== Mus musculus Igkc – Immunoglobulin kappa constant ==

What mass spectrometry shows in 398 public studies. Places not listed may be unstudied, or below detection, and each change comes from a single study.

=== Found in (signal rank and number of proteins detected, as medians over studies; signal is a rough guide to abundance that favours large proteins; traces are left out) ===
ascites — #18 of 1500 (2 studies, 6 to 30)
cecal contents (microbial community with Mus musculus) — #25 of 1800 (1 study)
peritoneal fluid — #11 of 160 (1 study)
subcutaneous adipose tissue — #100 of 6200 (2 studies, 82 to 120)
bronchoalveolar lavage fluid — #44 of 690 (4 studies, 24 to 92)
visceral adipose tissue — #130 of 6300 (2 studies, 66 to 200)
colonic mucus — #71 of 1500 (1 study)
urine — #42 of 500 (8 studies, middle half 32 to 73)
blood plasma — #42 of 450 (20 studies, middle half 35 to 73)
blood serum — #50 of 430 (6 studies, 20 to 320)
ileum (Mus musculus with Schistosoma mansoni) — #82 of 1100 (1 study)
cerebrospinal fluid — #77 of 900 (8 studies, middle half 54 to 160)
gonadal white adipose tissue — #85 of 1000 (1 study)
bloodstream-form parasites (Trypanosoma brucei brucei with Mus musculus) — #200 of 5300 (1 study)
synovial fluid cells — #170 of 3100 (1 study)
blood plasma (Mus musculus with Candida albicans) — #68 of 450 (1 study)
lineage-negative bone marrow cells — #240 of 4000 (1 study)
thoracic aorta — #350 of 7900 (1 study)
epididymal white adipose tissue — #280 of 4600 (4 studies, 91 to 470)
tendon — #260 of 3600 (1 study)
rectus femoris muscle — #230 of 2700 (1 study)
colon — #300 of 3400 (11 studies, middle half 190 to 740)
small intestine — #330 of 3800 (2 studies, 180 to 490)
amniotic fluid — #140 of 530 (1 study)
splenic marginal zone B cells — #420 of 4900 (1 study)
cecal submucosal edema — #270 of 2100 (1 study)
sublingual gland — #380 of 3900 (1 study)
tear fluid — #240 of 1300 (2 studies, 35 to 440)
feces (Mus musculus with microbial community) — #86 of 170 (1 study)
adult worm (Schistosoma mansoni with Mus musculus) — #250 of 1300 (1 study)
oral lavage — #98 of 200 (1 study)
saliva — #370 of 2700 (1 study)
blood basophils — #460 of 3700 (1 study)
cecum — #490 of 4200 (1 study)
sperm — #400 of 2700 (1 study)
prostate — #450 of 3100 (2 studies, 160 to 730)
intestine — #630 of 6000 (4 studies, 490 to 1000)
ovary — #690 of 6900 (2 studies, 540 to 840)
feces — #260 of 990 (1 study)
spleen — #700 of 6800 (10 studies, middle half 360 to 1000)
small intestine epithelium — #620 of 4900 (1 study)
submandibular gland — #570 of 3900 (1 study)
splenic red pulp macrophages — #760 of 6400 (1 study)
sciatic nerve — #760 of 6400 (5 studies, 190 to 2600)
aortic arch — #190 of 390 (1 study)
soleus muscle — #660 of 4500 (6 studies, 290 to 2100)
skeletal muscle fibers — #390 of 1500 (3 studies, 240 to 550)
aorta — #450 of 1900 (5 studies, 230 to 760)
heart — #600 of 3400 (28 studies, middle half 390 to 1000)
back skin dermis — #460 of 1900 (1 study)
subcutaneous white adipose tissue — #880 of 6900 (2 studies, 250 to 1500)
cornea — #340 of 1000 (2 studies, 260 to 420)
spleen B cells — #800 of 5300 (1 study)
intestinal epithelial cells — #940 of 7300 (1 study)
tibialis anterior muscle — #510 of 1900 (3 studies, 440 to 600)
B cells — #920 of 6000 (1 study)
skin — #620 of 2600 (4 studies, 190 to 1700)
testis — #930 of 5900 (7 studies, 170 to 2300)
cornea (Mus musculus with Homo sapiens) — #350 of 830 (1 study)
stomach — #1100 of 8000 (2 studies, 540 to 1700)
muscle-tendon junction — #720 of 3400 (1 study)
quadriceps muscle — #630 of 2600 (2 studies, 300 to 950)
gastrocnemius muscle — #680 of 3100 (4 studies, 350 to 1700)
pancreas — #1100 of 7400 (2 studies, 740 to 1400)
superior mesenteric artery — #620 of 2400 (1 study)
colon epithelial cells — #970 of 5800 (4 studies, 490 to 3300)
colon absorptive progenitor cells — #520 of 1600 (1 study)
skeletal muscle — #750 of 3200 (14 studies, middle half 580 to 1200)
lung — #1000 of 5800 (15 studies, middle half 390 to 1800)
back skin — #810 of 3600 (1 study)
left ventricle — #830 of 3600 (4 studies, 510 to 1700)
right ventricle — #830 of 3500 (2 studies, 560 to 1100)
brown adipose tissue — #970 of 4700 (8 studies, middle half 760 to 1100)
kidney — #1100 of 5200 (17 studies, middle half 690 to 1700)
kidney cortex — #610 of 1700 (2 studies, 530 to 690)
heart left ventricle — #960 of 4200 (3 studies, 610 to 1200)
colon crypt stem cells — #630 of 1600 (1 study)
ear dermis — #720 of 2000 (1 study)
bone marrow — #1300 of 5700 (2 studies, 890 to 1700)
distal colon — #1400 of 6000 (1 study)
gonadal white adipocytes — #1600 of 7600 (1 study)
liver — #1300 of 4800 (76 studies, middle half 650 to 2000)
femur — #1100 of 3700 (2 studies, 540 to 1700)
proximal colon — #1400 of 5900 (1 study)
ileum — #750 of 1600 (3 studies, 230 to 940)
intestinal crypts — #1200 of 3800 (2 studies, 820 to 1500)
kidney glomerulus — #1800 of 8800 (1 study)
paw skin — #1700 of 6900 (2 studies, 1100 to 2200)
embryonic cerebral cortex — #1600 of 6200 (2 studies, 1400 to 1800)
aortic root — #1000 of 2400 (1 study)
neuroblastoma tumor — #2000 of 8200 (2 studies, 1200 to 2800)
peritoneal exudate cells — #1500 of 4700 (1 study)
lung tumor — #1700 of 5000 (2 studies, 1400 to 2000)
forearm bone — #1900 of 6400 (1 study)
cardiomyocytes — #1800 of 5500 (1 study)
glomerulus — #1800 of 5000 (4 studies, 1100 to 3800)
kidney abscess (Mus musculus with Staphylococcus aureus) — #1200 of 2100 (1 study)
adipose tissue — #2100 of 6500 (1 study)
dorsal root ganglion — #2500 of 8800 (2 studies, 1200 to 3800)
triceps brachii muscle — #1200 of 2000 (1 study)
pelvis — #2200 of 6100 (1 study)
hippocampus — #2200 of 5600 (10 studies, middle half 1500 to 3300)
spinal cord — #1700 of 3300 (3 studies, 560 to 2100)
colon epithelium (Mus musculus with Citrobacter rodentium) — #2300 of 6300 (1 study)
liver sinusoidal endothelial cells — #2400 of 6500 (1 study)
forepaw — #1800 of 3500 (1 study)
jejunum — #2200 of 5400 (3 studies, 37 to 2700)
gastric epithelial cells — #2000 of 4400 (1 study)
activated splenocytes — #2200 of 5000 (1 study)
spleen T cells — #1800 of 3300 (1 study)
peritoneal mast cells — #2300 of 4700 (1 study)
spinal cord macrophages — #3000 of 8400 (1 study)
medial prefrontal cortex — #1700 of 2400 (1 study)
thalamus — #3200 of 8800 (1 study)
hepatocytes — #2800 of 6600 (3 studies, 1100 to 4500)
cardiac outflow tract — #2800 of 6200 (1 study)
calvaria — #2500 of 4600 (1 study)
heart infarct border zone — #2000 of 2900 (1 study)
brain — #2900 of 6100 (15 studies, middle half 2000 to 4000)
hypothalamus — #3000 of 6300 (5 studies, 2200 to 4500)
olfactory bulb — #2300 of 3600 (1 study)
frontal cortex — #2500 of 4200 (1 study)
natural killer cells — #2700 of 4600 (1 study)
Paneth cells — #2800 of 4600 (1 study)
cortex — #3400 of 6700 (1 study)
circle of Willis — #2600 of 4000 (1 study)
liver endothelial cells — #2700 of 4100 (1 study)
hematopoietic stem cells — #3000 of 5100 (2 studies, 880 to 5200)
cerebral cortex — #3500 of 6800 (3 studies, 2500 to 5100)
microglia — #4000 of 8500 (2 studies, 3500 to 4500)
lymph node T cells — #3700 of 7000 (1 study)
nucleus pulposus — #2900 of 4300 (1 study)
retina — #4000 of 7700 (1 study)
diaphragm — #3700 of 6100 (1 study)
embryo head — #4100 of 7400 (1 study)
peritoneal macrophages — #4100 of 6800 (1 study)
kidney tubules — #4000 of 6100 (2 studies, 3700 to 4400)

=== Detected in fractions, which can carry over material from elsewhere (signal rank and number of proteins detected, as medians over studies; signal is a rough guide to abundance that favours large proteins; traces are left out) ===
blood serum, extracellular vesicles (Mus musculus with Leishmania infantum) — #3 of 280 (1 study)
bronchoalveolar lavage fluid, extracellular vesicles — #12 of 280 (2 studies, 11 to 13)
spleen, amyloid fibrils — #9 of 77 (1 study)
blood plasma, extracellular vesicles — #49 of 1500 (3 studies, 15 to 220)
feces, extracellular proteins (Mus musculus with microbial community) — #34 of 370 (1 study)
blood plasma, VLDL — #26 of 170 (1 study)
blood plasma, depleted of abundant proteins — #26 of 87 (1 study)
adipocytes, extracellular vesicles — #170 of 1800 (1 study)
blood serum, depleted of abundant proteins — #110 of 660 (4 studies, 47 to 270)
placenta, extracellular vesicles — #160 of 1200 (1 study)
kidney, nuclear extract — #440 of 7200 (1 study)
blood serum, glycoprotein enrichment — #140 of 600 (1 study)
blood serum, VLDL — #240 of 960 (1 study)
lung, insoluble fraction — #360 of 2000 (1 study)
tail tendon, soluble fraction — #440 of 2600 (1 study)
heart, mitochondria — #370 of 1700 (2 studies, 220 to 520)
lung, nuclear extract — #820 of 7400 (1 study)
liver, membranes — #600 of 3500 (1 study)
heart, membranes — #610 of 2700 (1 study)
lung, soluble fraction — #540 of 1900 (1 study)
heart left ventricle, soluble fraction — #780 of 3800 (1 study)
lung, extracellular vesicles — #680 of 2600 (1 study)
liver, nuclear extract — #1100 of 6500 (1 study)
liver, post-nuclear supernatant — #950 of 3800 (1 study)
liver, cytoplasm — #1300 of 6600 (1 study)
cerebral cortex, cytosol — #1900 of 8200 (1 study)

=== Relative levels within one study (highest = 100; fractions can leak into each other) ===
liver 100, kidney 86, brain 30
spleen 100, lung 17, thymus 6
tendon 100, skeletal muscle 35, muscle-tendon junction 24
kidney 100, liver 95, brain 35
sciatic nerve 100, paw skin 27, dorsal root ganglion 24, dorsal spinal cord 6

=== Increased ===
day 15 vs day 13, in amniotic fluid of mouse fetuses: 2.2-fold (n=3)
day 17 vs day 11, in amniotic fluid of mouse fetuses: 3.2-fold (n=3)
angiotensin II infusion vs saline, in aorta segments of adult male Apoe-/- mice: 1.7-fold (n=48)
high-fat diet vs regular chow diet, 3 months, in aorta of Ldlr-deficient mice: 2.7-fold (n=4)
high-fat diet vs regular chow diet, 6 months, in aorta of Ldlr-deficient mice: 2.9-fold (n=4)
LPS + IL-4 stimulation vs naive, in primary B cells from mouse lymph nodes, activated in culture: 1.8-fold (n=3)
endurance exercise vs no exercise, both on a high-fat diet, in blood plasma of male C57BL/6J mice: 1.6-fold (n=11)
12 days after Trypanosoma brucei brucei infection vs before infection, in control Black mice, in blood plasma of C57BL/6 (Black) mice: 4.2-fold (n=3)
12 days after Trypanosoma brucei brucei infection vs before infection, in haptoglobin-knockout mice, in blood plasma of haptoglobin-knockout mice: 12-fold (n=3)
malaria-associated ARDS at 7 days post-infection vs uninfected control, in serum of adult male DBA/2 mice: 2-fold (n=4)
malaria-associated ARDS at 9 days post-infection vs uninfected control, in serum of adult male DBA/2 mice: 4.7-fold (n=4)
malaria-associated ARDS at 7 days post-infection vs uninfected control, in DTT/ACN-treated serum of adult male DBA/2 mice: 2.8-fold (n=4)
malaria-associated ARDS at 9 days post-infection vs uninfected control, in DTT/ACN-treated serum of adult male DBA/2 mice: 12-fold (n=4)
malaria-associated ARDS at 9 days post-infection vs uninfected control, in TCA/acetone-precipitated serum of adult male DBA/2 mice: 4.3-fold (n=4)
H. pylori gavage (4 weeks) vs water gavage, in serum of mice: 25-fold (n=6)
unstable plaque vs healthy plaque-free artery, in carotid artery and aortic vessel segments of ApoE-/- C57BL/6J mice on a high-fat diet after tandem stenosis surgery: 2.3-fold (n=8)
18 months vs 3 months of age, A30P transgenic, in cerebrospinal fluid of mice: 3.5-fold (n=6)
4 weeks high-fat diet then 4 weeks chow vs 8 weeks regular chow, in epididymal visceral white adipose tissue of mice: 2.7-fold (n=5)
high-fat diet vs control diet, in faeces of mice: 2.4-fold (n=9)
RDEB vs wild type, 10 weeks old, in forepaws of mice: 7.7-fold (n=3)
nephrin immunization vs PBS control, in isolated glomeruli from kidneys of mice: 1.9-fold (n=6)
aged (24 months) vs young (2 months), in decellularized extracellular matrix of heart tissue from mice: 2.1-fold (n=3)
AAV wild-type Rbm20 vs PBS, in wild-type mice, in hearts of mice: 1.3-fold (n=4)
Rbm20 P635L knock-in vs wild type, in NP-40 soluble fraction of left ventricles of 14-17 week old mice: 1.4-fold (n=6)
unilateral ureteral obstruction vs sham operation, in kidney of adult mice: 4.8-fold (n=5)
anti-THSD7A IgG vs control IgG, in wild-type mice, in isolated glomeruli of mice: 2.5-fold (n=7)
AML1-ETO-driven vs MLL-AF9-driven leukemia, in leukemia stem cell-enriched GFP+Kit+ bone marrow cells from mice transplanted with LSK cells transduced with an oncogene: 2.7-fold (n=4)
advanced NASH (fibrotic) vs normal, in liver of mice: 1.9-fold (n=8)
liver-specific Lonp1 knockout vs wild type, in liver of mice: 2.4-fold (n=3)
old (19-21 months) vs young adult (3-4 months), in liver of mice: 2.9-fold (n=5)
bleomycin-induced fibrosis at day 28 vs healthy day 0, in lung tissue of mice: 2.1-fold (n=4)
bleomycin vs saline, in Vcan heterozygous mice, in lung tissue of mice: 3.9-fold (n=3)
bleomycin (21 days) vs PBS, in wild type, in lung of adult C57BL/6J mice: 2.5-fold (n=3)
cerulein-induced acute pancreatitis vs sham, in pancreas of mice: 3.2-fold (n=6)
14-week-old vs 4-week-old females, in paw skin (dermis and epidermis) of C57BL/6J mice: 3.1-fold (n=4)
14-week-old vs 4-week-old females, in sciatic nerve of C57BL/6J mice: 1.8-fold (n=3)
skin incision vs sham, in skin of mice: 3.6-fold (n=3)
imiquimod with vehicle gel vs vehicle gel only, in back skin of adult mice: 9.5-fold (n=6)
4 weeks vs 1 week of age, in spleen of C57BL/6J mice: 3.4-fold (n=10)
8 weeks vs 4 weeks of age, in spleen of C57BL/6J mice: 1.6-fold (n=10)
aged vs young, in males, in tear fluid of C57BL/6 mice: 4.7-fold (n=11)
human aromatase overexpression (AROM+) vs wild type, in testis of 11-month-old male mice: 7-fold (n=3)

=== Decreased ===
activated vs naive, in primary B cells from mouse lymph nodes: 4.9-fold (n=3)
anti-IgM + anti-CD40 + IL-4 (40 h) vs naive, in B cells purified from lymph nodes of adult C57BL/6 mice: 1.9-fold (n=3)
anti-IgM + IL-4 (40 h) vs naive, in B cells purified from lymph nodes of adult C57BL/6 mice: 2.1-fold (n=3)
rapamycin vs control, in blood plasma of UM-HET3 mice: 2.2-fold (n=26)
ZL0454 vs no inhibitor, both with poly I:C, in extracellular vesicles from bronchoalveolar lavage fluid of C57BL/6J mice: 2.6-fold (n=6)
12 weeks high-fat diet vs chow diet, in wild type, in brown adipose tissue of mice: 1.4-fold (n=4)
pexidartinib (PLX3397) microglia depletion vs untreated control, in cerebrospinal fluid of 3-month-old C57BL/6J mice: 1.9-fold (n=9)
wild-type C. rodentium-attached cells (6 dpi) vs uninfected, in EpCAM+ colonic epithelial cells sorted from distal colon of C57BL/6 mice: 2.2-fold (n=3)
CRM12 C. rodentium-attached cells (6 dpi) vs uninfected, in EpCAM+ colonic epithelial cells sorted from distal colon of C57BL/6 mice: 2-fold (n=3)
Ant1 knockout vs wild type, in hearts of C57BL/6J mice: 3.3-fold (n=3)
Lrrc58 siRNA B vs scramble siRNA, in primary hepatocytes isolated from mouse liver, cultured: 1.5-fold (n=5)
CMTR1 conditional knockout (Emx1-Cre) vs wild type, in hippocampus of 10-week-old male mice: 1.3-fold (n=4)
wild-type Citrobacter rodentium infection vs uninfected, in intestinal epithelial cells isolated from the colon of mice: 1.4-fold (n=2)
4 weeks vs 1 week of age, in kidney of C57BL/6J mice: 8.3-fold (n=10)
sepsis-associated acute kidney injury vs sepsis without kidney injury, both 24 h after LPS, in kidney of adult male C57BL/6 mice: 8-fold (n=6)
DEN-induced tumor vs saline-treated liver, in mitochondria isolated from liver of adult C3H/HeJ mice: 3.1-fold (n=8)
SEKI melanoma xenograft cachexia vs tumour-free controls, males, in liver of BALB/c nude mice: 1.5-fold (n=2)
HPRT1 DsiRNA lipid nanoparticles vs no lipid nanoparticles, wild type, in liver of mice: 2.5-fold (n=3)
HPRT1 DsiRNA lipid nanoparticles vs no lipid nanoparticles, LDLR knockout, in liver of mice: 2.9-fold (n=3)
Adh5 knockout vs wild type, both bleomycin-treated, in lung of adult C57BL/6J mice: 1.8-fold (n=3)
24 h 2D culture of primary hepatocytes vs whole liver, in primary hepatocytes isolated from liver of adult male C57BL/6NTac mice and 2D-cultured vs liver of adult male C57BL/6NTac mice: 33-fold (n=8)

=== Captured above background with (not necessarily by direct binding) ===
anti-gephyrin antibody 3B11 pull-down vs control IgG pull-down, in pull-downs with anti-gephyrin or control binders from cortex and hippocampus lysates of adult C57BL/6J mice vs pull-downs with control IgG from cortex and hippocampus lysates of adult C57BL/6J mice: 4-fold (n=3, technical repeats)
anti-Z-AAT immunoprecipitation in PiZ mice vs in wild-type mice, in anti-human alpha-1 antitrypsin immunoprecipitates from livers of male C57BL/6J mice: 2.8-fold (n=4)

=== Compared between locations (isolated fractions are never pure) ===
dorsal spinal cord vs dorsal root ganglia, in Mus musculus: 3.7-fold lower (n=6)
kidney vs brain, in Mus musculus: 2.8-fold higher (n=2)
kidney vs liver, ZT4, in Mus musculus nuclear extract: 3.5-fold higher (n=3)
Lgr5-high cells vs Lgr5-low cells, in Mus musculus: 1.6-fold higher (n=12)
liver vs brain, in Mus musculus: 3.3-fold higher (n=2)
liver vs brain, in Mus musculus: 2.7-fold higher (n=2)
lung vs liver, ZT7, in Mus musculus nuclear extract: 2.2-fold higher (n=3)
type IIb vs type I fibers, in myosin-heavy-chain-immunolabeled, laser-microdissected skeletal muscle fibers from soleus and tibialis anterior of wild-type mice: 4-fold lower (n=15)
thymus vs spleen, in Mus musculus: 19-fold lower (n=3)